## PC 18:1_19:1

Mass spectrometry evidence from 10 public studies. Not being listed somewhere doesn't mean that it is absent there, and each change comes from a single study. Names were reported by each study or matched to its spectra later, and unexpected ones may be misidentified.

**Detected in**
PANC-1 cells (Homo sapiens) | 2 studies
MIA PaCa-2 cells (Homo sapiens) | 2 studies
1771 cells (Canis lupus familiaris) | 1 study
17CM98 cells (Canis lupus familiaris) | 1 study
Abram cells (Canis lupus familiaris) | 1 study
Angus cells (Canis lupus familiaris) | 1 study
Bliley cells (Canis lupus familiaris) | 1 study
C2 cells (Canis lupus familiaris) | 1 study
CML10C2 cells (Canis lupus familiaris) | 1 study
CML6M cells (Canis lupus familiaris) | 1 study
CMT12 cells (Canis lupus familiaris) | 1 study
CMT27 cells (Canis lupus familiaris) | 1 study
CTAC cells (Canis lupus familiaris) | 1 study
Cindy-HSA cells (Canis lupus familiaris) | 1 study
D17 cells (Canis lupus familiaris) | 1 study
DH82 cells (Canis lupus familiaris) | 1 study
Den-HSA cells (Canis lupus familiaris) | 1 study
Gracie cells (Canis lupus familiaris) | 1 study
HMPOS cells (Canis lupus familiaris) | 1 study
Jones cells (Canis lupus familiaris) | 1 study
Kinsey cells (Canis lupus familiaris) | 1 study
McKinley cells (Canis lupus familiaris) | 1 study
Moresco cells (Canis lupus familiaris) | 1 study
Nike cells (Canis lupus familiaris) | 1 study
OS24 cells (Canis lupus familiaris) | 1 study
OSA8 cells (Canis lupus familiaris) | 1 study
PARKS cells (Canis lupus familiaris) | 1 study
SB cells (Canis lupus familiaris) | 1 study
STSA-1 cells (Canis lupus familiaris) | 1 study
Tyler1 cells (Canis lupus familiaris) | 1 study
Tyler2 cells (Canis lupus familiaris) | 1 study
Yamane cells (Canis lupus familiaris) | 1 study
HEK293 cells (Homo sapiens) | 1 study
tongue (Homo sapiens) | 1 study
A549 cells (Homo sapiens) | 1 study
A549 cells (Homo sapiens with Rickettsia parkeri) | 1 study
U2OS cells (Homo sapiens) | 1 study
Hep3B cells (Homo sapiens) | 1 study
ear skin (Mus musculus) | 1 study
CD8+ T cells (Mus musculus) | 1 study
cultured cells (Mycoplasma mycoides) | 1 study